## ATP-dependent protease subunit ClpQ (PF3D7_1230400) in Plasmodium falciparum

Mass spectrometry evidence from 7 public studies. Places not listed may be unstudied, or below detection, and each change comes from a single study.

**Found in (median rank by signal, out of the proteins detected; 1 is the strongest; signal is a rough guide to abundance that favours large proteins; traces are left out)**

* asexual blood stage (Plasmodium falciparum with Homo sapiens) | #390 of 5900 (1 study)
* gametocytes | #470 of 4300 (1 study)
* cultured cells | #580 of 3800 (2 studies, 200 to 970)
* cultured cells (Plasmodium falciparum with Homo sapiens) | #660 of 2600 (1 study)
* stage V gametocytes | #1500 of 2300 (1 study)

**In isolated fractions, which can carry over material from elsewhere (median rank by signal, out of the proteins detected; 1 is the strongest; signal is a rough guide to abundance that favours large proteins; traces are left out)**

* gametocytes, 35-45% sucrose fraction | #390 of 1700 (1 study)

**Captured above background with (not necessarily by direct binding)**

* Pfs230-FLAG pull-down vs wild-type (untagged) pull-down [anti-FLAG pull-downs from stage V gametocytes of Plasmodium falciparum NF54/iGP2]: 2.4-fold (n=3)